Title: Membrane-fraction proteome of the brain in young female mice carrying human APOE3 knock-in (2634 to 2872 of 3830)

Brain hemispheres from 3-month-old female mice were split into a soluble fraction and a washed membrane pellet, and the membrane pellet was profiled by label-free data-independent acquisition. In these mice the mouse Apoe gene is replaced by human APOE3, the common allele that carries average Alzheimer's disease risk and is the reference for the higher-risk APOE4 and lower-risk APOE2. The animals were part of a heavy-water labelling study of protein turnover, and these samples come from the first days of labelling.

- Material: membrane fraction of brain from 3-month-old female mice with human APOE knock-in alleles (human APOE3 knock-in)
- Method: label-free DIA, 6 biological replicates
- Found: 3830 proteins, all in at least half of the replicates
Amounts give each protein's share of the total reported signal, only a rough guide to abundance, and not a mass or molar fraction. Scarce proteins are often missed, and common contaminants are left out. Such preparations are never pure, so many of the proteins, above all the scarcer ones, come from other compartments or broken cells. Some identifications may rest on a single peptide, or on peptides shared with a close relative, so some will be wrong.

Dock3: 31 ppm, usual location: cytoplasm; Pigs: 31 ppm, usual location: endoplasmic reticulum; Trappc4: 31 ppm, usual location: postsynaptic cell membrane and Golgi; G3bp1: 31 ppm, usual location: cytoplasm and cytosol; Sh3kbp1: 31 ppm, usual location: cytoplasm and cytoskeleton; Ppp3r2: 31 ppm, usual location: mitochondrion; Poldip3: 31 ppm, usual location: nucleus and cytoplasm; Prrc2a: 31 ppm, usual location: cytoplasm and nucleus; Retreg2: 31 ppm, usual location: endoplasmic reticulum; Agfg1: 31 ppm, usual location: nucleus and cytoplasmic vesicle; Arhgap39: 31 ppm, usual location: nucleus; Cacng3: 31 ppm, usual location: membrane; Nup98: 31 ppm, usual location: nucleus and nuclear pore complex; Atl3: 31 ppm, usual location: endoplasmic reticulum; Sorcs2: 31 ppm, usual location: cell membrane and cell projection; Pgd: 31 ppm, usual location: cytoplasm; Luzp1: 31 ppm, usual location: cytoplasm and cytoskeleton; Fxyd1: 31 ppm, usual location: cell membrane and sarcolemma; Clcn6: 31 ppm, usual location: late endosome membrane; Coq3: 31 ppm, usual location: mitochondrion.
Kcnj3: 31 ppm, usual location: membrane; Cmip: 31 ppm, usual location: nucleus and cytoplasm; Eif3f: 31 ppm, usual location: cytoplasm; Selenof: 31 ppm, usual location: endoplasmic reticulum; Pgam5: 31 ppm, usual location: mitochondrion; Spata2l: 31 ppm; Mcat: 31 ppm, usual location: mitochondrion; Eif3k: 31 ppm, usual location: nucleus and cytoplasm; Osbpl1a: 31 ppm, usual location: late endosome; Bpnt2: 31 ppm, usual location: Golgi; Retreg3: 31 ppm, usual location: endoplasmic reticulum; Sri: 31 ppm, usual location: cytoplasm and sarcoplasmic reticulum membrane; Srpk2: 31 ppm, usual location: cytoplasm and nucleus; Pcyt2: 31 ppm; Copg2: 31 ppm, usual location: cytoplasm and cytosol; Sgpl1: 31 ppm, usual location: endoplasmic reticulum; Ric8a: 30 ppm, usual location: cytoplasm and cell cortex; Sult4a1: 30 ppm, usual location: cytoplasm; Ptprg: 30 ppm, usual location: membrane; Slc25a20: 30 ppm, usual location: mitochondrion.
Tor1aip1: 30 ppm, usual location: nucleus; Mmab: 30 ppm, usual location: mitochondrion; Slc2a13: 30 ppm, usual location: cell membrane; Slc12a9: 30 ppm, usual location: cell membrane and lysosome; Camkk1: 30 ppm, usual location: cytoplasm and nucleus; Sh3bgrl: 30 ppm, usual location: cytoplasm and cytosol; Rpl28: 30 ppm, usual location: cytoplasm; Tnpo2: 30 ppm, usual location: cytoplasm and nucleus; Nwd2: 30 ppm; Cops5: 30 ppm, usual location: cytoplasm and cytosol; Fry: 30 ppm, usual location: cytoplasm and cytoskeleton; Pde4a: 30 ppm, usual location: cytoplasm and cytosol; Miga1: 30 ppm, usual location: mitochondrion; Nt5m: 30 ppm, usual location: mitochondrion; Diras1: 30 ppm, usual location: cell membrane; Mfn1: 30 ppm, usual location: mitochondrion; Inpp5j: 30 ppm, usual location: cytoplasm; Slc25a19: 30 ppm, usual location: mitochondrion; Krt19: 30 ppm; Kiaa1671: 30 ppm.
Nos1: 30 ppm, usual location: cell membrane and sarcolemma; Eif4e: 30 ppm, usual location: cytoplasm and p-body; Sqor: 30 ppm, usual location: mitochondrion; Mycbp2: 30 ppm, usual location: nucleus and cell projection; Nae1: 30 ppm, usual location: cell membrane; Prkra: 30 ppm, usual location: cytoplasm and perinuclear region; Ero1a: 30 ppm, usual location: endoplasmic reticulum and Golgi; Tacc1: 30 ppm, usual location: cytoplasm and nucleus; Gjc3: 30 ppm, usual location: cell membrane and cell junction; Psmc4: 30 ppm, usual location: cytoplasm and nucleus; Ubl3: 30 ppm, usual location: cell membrane; Ppp6c: 29 ppm, usual location: mitochondrion and cytoplasm; Inpp1: 29 ppm; Atp2c1: 29 ppm, usual location: Golgi; Smarce1: 29 ppm, usual location: nucleus; Rangap1: 29 ppm, usual location: cytoplasm and nucleus; Kctd8: 29 ppm, usual location: presynaptic cell membrane and postsynaptic cell membrane; Ptprn: 29 ppm, usual location: membrane and cytoplasmic vesicle; Cyp2d11: 29 ppm, usual location: endoplasmic reticulum and microsome membrane; Prps1: 29 ppm.
Usp7: 29 ppm, usual location: nucleus and cytoplasm; Pcsk1n: 29 ppm, usual location: secreted and Golgi; Srpra: 29 ppm, usual location: endoplasmic reticulum; Hmgb2: 29 ppm, usual location: nucleus and chromosome; Fam234b: 29 ppm, usual location: membrane and Golgi; Iglon5: 29 ppm, usual location: secreted; Ephb2: 29 ppm, usual location: cell membrane and cell projection; Slc1a1: 29 ppm, usual location: cell membrane and apical cell membrane; Camsap2: 29 ppm, usual location: cytoplasm and cytoskeleton; Coro7: 29 ppm, usual location: Golgi and cytoplasmic vesicle; Prp4k: 29 ppm, usual location: nucleus and chromosome; Fermt2: 29 ppm, usual location: cytoplasm and cell cortex; Nudc: 29 ppm, usual location: cytoplasm and cytoskeleton; Lama2: 29 ppm, usual location: secreted and extracellular space; Vps33a: 29 ppm, usual location: cytoplasmic vesicle and late endosome membrane; Tsc2: 29 ppm, usual location: lysosome and cytoplasm; Plekhb1: 29 ppm, usual location: membrane and cytoplasm; Pgap1: 29 ppm, usual location: endoplasmic reticulum; Eif5: 29 ppm, usual location: cytoplasm; Itpa: 29 ppm, usual location: cytoplasm.
Xpo1: 29 ppm, usual location: cytoplasm and nucleus; Scn1a: 29 ppm, usual location: cell membrane; Mrps17: 29 ppm, usual location: mitochondrion; Pick1: 29 ppm, usual location: cytoplasm and perinuclear region; Arxes1: 29 ppm, usual location: endoplasmic reticulum; Nln: 29 ppm, usual location: mitochondrion and cytoplasm; Pnn: 29 ppm, usual location: nucleus and cell junction; Itpr2: 29 ppm, usual location: endoplasmic reticulum and cytoplasmic vesicle; RtcA: 28 ppm, usual location: nucleus and nucleoplasm; Uqcc2: 28 ppm, usual location: mitochondrion; Ccdc22: 28 ppm, usual location: endosome and cytoplasm; Cdc42bpa: 28 ppm, usual location: cytoplasm and cell projection; Sirt5: 28 ppm, usual location: mitochondrion and cytoplasm; Zzef1: 28 ppm; Pitrm1: 28 ppm, usual location: mitochondrion; Acaca: 28 ppm, usual location: cytoplasm and cytosol; Rab26: 28 ppm, usual location: cytoplasmic vesicle and secretory vesicle membrane; Ptpn11: 28 ppm, usual location: cytoplasm; Sars2: 28 ppm, usual location: mitochondrion; Dnajb14: 28 ppm, usual location: endoplasmic reticulum and nucleus.
Tbl2: 28 ppm; Hdhd3: 28 ppm; Ube2d2: 28 ppm; Ube2j1: 28 ppm, usual location: endoplasmic reticulum; Anxa4: 28 ppm, usual location: zymogen granule membrane; Acat2: 28 ppm, usual location: cytoplasm and cytosol; Rpl22l1: 28 ppm; Drg2: 28 ppm, usual location: nucleus and cytoplasm; Ubr4: 28 ppm, usual location: cytoplasm and cytoskeleton; Agfg2: 28 ppm; Nmt2: 28 ppm, usual location: cytoplasm and membrane; Wdr11: 28 ppm, usual location: cytoplasm and cytoskeleton; Stam: 28 ppm, usual location: cytoplasm and early endosome membrane; Coasy: 28 ppm, usual location: cytoplasm and mitochondrion; Acp6: 28 ppm, usual location: mitochondrion; Ttc1: 28 ppm; Rab11fip2: 28 ppm, usual location: cell membrane and recycling endosome membrane; Chmp2a: 28 ppm, usual location: late endosome membrane and cytoplasm; Rexo2: 28 ppm, usual location: mitochondrion and cytoplasm; Ube2k: 28 ppm, usual location: cytoplasm.
Itga6: 28 ppm, usual location: cell membrane; Slc25a24: 28 ppm, usual location: mitochondrion; Lama1: 28 ppm, usual location: secreted and extracellular space; Smchd1: 28 ppm, usual location: chromosome; Slc9a6: 28 ppm, usual location: endosome membrane and recycling endosome membrane; Cnot1: 27 ppm, usual location: cytoplasm and p-body; Asph: 27 ppm, usual location: endoplasmic reticulum and sarcoplasmic reticulum membrane; Epm2aip1: 27 ppm, usual location: endoplasmic reticulum; Faim2: 27 ppm, usual location: cell membrane and membrane raft; Col2a1: 27 ppm, usual location: secreted and extracellular space; Fn3krp: 27 ppm; Arf4: 27 ppm, usual location: Golgi and membrane; Mavs: 27 ppm, usual location: mitochondrion and peroxisome; Atp13a1: 27 ppm, usual location: endoplasmic reticulum; Sncg: 27 ppm, usual location: cytoplasm and perinuclear region; Ppp6r2: 27 ppm, usual location: cytoplasm; Psmd4: 27 ppm; Arfgap3: 27 ppm, usual location: cytoplasm and Golgi; En2: 27 ppm, usual location: nucleus; Tmem143: 27 ppm, usual location: membrane.
Myl9: 27 ppm, usual location: cytoplasm and cytoskeleton; Mrpl22: 27 ppm, usual location: mitochondrion; Nt5c: 27 ppm, usual location: cytoplasm; Lsm2: 27 ppm, usual location: nucleus; Prrc2c: 27 ppm, usual location: cytoplasm and stress granule; Nit2: 27 ppm, usual location: cytoplasm; Ncoa7: 27 ppm, usual location: nucleus; Rap1gap2: 27 ppm, usual location: cytoplasm; Lrrc4c: 27 ppm, usual location: postsynaptic cell membrane; Jagn1: 27 ppm, usual location: endoplasmic reticulum; Scfd1: 27 ppm, usual location: cytoplasm and endoplasmic reticulum; Qki: 27 ppm, usual location: cytoplasm and nucleus; Map2k2: 27 ppm, usual location: cytoplasm and membrane; Lmtk3: 27 ppm, usual location: membrane and cell projection; Seh1l: 27 ppm, usual location: chromosome and centromere; Rims2: 26 ppm, usual location: synapse and synaptosome; Cstf2: 26 ppm, usual location: nucleus; Col4a1: 26 ppm, usual location: secreted and extracellular space; Lrrtm2: 26 ppm, usual location: cell membrane and postsynaptic cell membrane; Adgrl2: 26 ppm, usual location: postsynaptic cell membrane.
Pacs2: 26 ppm, usual location: endoplasmic reticulum and mitochondrion; Vamp4: 26 ppm, usual location: Golgi; Smarca2: 26 ppm, usual location: nucleus; Scrn3: 26 ppm; Htt: 26 ppm, usual location: cytoplasm and nucleus; Mrpl49: 26 ppm, usual location: mitochondrion; Mcee: 26 ppm, usual location: mitochondrion; Lmbrd2: 26 ppm, usual location: cell membrane; Slitrk1: 26 ppm, usual location: membrane and secreted; Mrpl10: 26 ppm, usual location: mitochondrion; Psme1: 26 ppm; Nav1: 26 ppm, usual location: cytoplasm and cytoskeleton; Il1rapl1: 26 ppm, usual location: cell membrane and cytoplasm; Sgsm1: 26 ppm, usual location: Golgi and cytoplasm; Sema4a: 26 ppm, usual location: cell membrane; Snx6: 26 ppm, usual location: early endosome membrane and cytoplasmic vesicle; Rnh1: 26 ppm, usual location: cytoplasm and nucleus; Gabarapl1: 26 ppm, usual location: cytoplasmic vesicle and autophagosome; Tcp11l1: 26 ppm; Bclaf1: 26 ppm, usual location: cytoplasm and nucleus.
Uncharacterized protein KIAA0930 homolog (Q3UE31): 26 ppm; Grid1: 26 ppm, usual location: postsynaptic cell membrane; Plekha6: 26 ppm; Tex2: 26 ppm, usual location: endoplasmic reticulum and nucleus; Slc7a10: 26 ppm, usual location: cell membrane; Cds1: 26 ppm, usual location: endoplasmic reticulum; Znf638: 26 ppm, usual location: nucleus; Tm9sf2: 26 ppm, usual location: endosome membrane and Golgi; Adcy8: 26 ppm, usual location: cell membrane and basolateral cell membrane; Plcl1: 26 ppm, usual location: cytoplasm; Osbpl10: 26 ppm, usual location: cytoplasm and cytoskeleton; Macrod1: 26 ppm, usual location: nucleus; Gprin3: 26 ppm; Tstd3: 25 ppm; Rsl1d1: 25 ppm, usual location: nucleus and nucleolus; Nsdhl: 25 ppm, usual location: endoplasmic reticulum and lipid droplet; Otud6b: 25 ppm; Pigu: 25 ppm, usual location: endoplasmic reticulum; Sarm1: 25 ppm, usual location: cytoplasm and cell projection; Cox15: 25 ppm, usual location: mitochondrion.
Magi1: 25 ppm, usual location: cytoplasm and cell membrane; Abca5: 25 ppm, usual location: Golgi and lysosome; Wwp1: 25 ppm, usual location: cytoplasm and cell membrane; Sf3b4: 25 ppm, usual location: nucleus; Eif3h: 25 ppm, usual location: cytoplasm; Map4k4: 25 ppm, usual location: cytoplasm; Uba2: 25 ppm, usual location: cytoplasm and nucleus; Rps15: 25 ppm, usual location: cytoplasm; Pnkp: 25 ppm, usual location: nucleus; Oxsm: 25 ppm, usual location: mitochondrion; Rer1: 25 ppm, usual location: Golgi; Hecw2: 25 ppm, usual location: cytoplasm and cytoskeleton; Clic4: 25 ppm, usual location: cytoplasm and cytoskeleton; Vwa1: 25 ppm, usual location: secreted and extracellular space; Cldn10: 25 ppm, usual location: cell junction and tight junction; Cygb: 25 ppm, usual location: cytoplasm and nucleus; Ralgapa1: 25 ppm, usual location: cytoplasm and nucleus; Coq5: 25 ppm, usual location: mitochondrion; Pde6d: 25 ppm, usual location: cytoplasm and cytosol.